# Tb927.5.1730, Ecotin-like protein 4, Trypanosoma brucei

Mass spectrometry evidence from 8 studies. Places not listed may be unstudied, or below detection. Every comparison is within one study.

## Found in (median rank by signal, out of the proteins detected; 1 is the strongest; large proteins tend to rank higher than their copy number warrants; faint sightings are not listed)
bloodstream-form parasites (Trypanosoma brucei brucei with Mus musculus) — #490 of 5300 (1 study)
cultured cells — #850 of 3600 (6 studies, 620 to 1800)
bloodstream form — #910 of 3900 (1 study)